## Metabolites matched by spectral library in 96-hour co-cultures of Pseudomonas chlororaphis with a matrix-deficient Bacillus subtilis

Pseudomonas chlororaphis PCL1606 was grown on LB agar next to a Bacillus subtilis mutant that lacks its extracellular matrix (deletions of eps, tasA and bslA), and the plates were sampled at 96 hours. Without matrix, the Bacillus colony is more fluid and can be infiltrated by Pseudomonas cells. Compounds were named by matching fragmentation spectra to public libraries.

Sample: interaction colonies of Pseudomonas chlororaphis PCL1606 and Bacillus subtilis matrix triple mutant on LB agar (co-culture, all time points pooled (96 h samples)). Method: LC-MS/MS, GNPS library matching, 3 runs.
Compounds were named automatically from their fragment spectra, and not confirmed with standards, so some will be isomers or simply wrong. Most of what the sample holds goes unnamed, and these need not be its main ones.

| Name | Runs seen in |
| --- | --- |
| 2-n-Hexyl-5-n-propylresorcinol | 3/3 |
| C10:0 N-Acyl tyrosine | 3/3 |
| Cyclo(Trp-Pro) | 3/3 |
| Dihydroaeruginoic acid | 3/3 |
| Lumichrome | 3/3 |
| C10:0 N-Acyl arginine | 2/3 |

The Pseudomonas compounds 2-hexyl-5-propylresorcinol and dihydroaeruginoic acid appear together with cyclo(Trp-Pro). This material contains both species.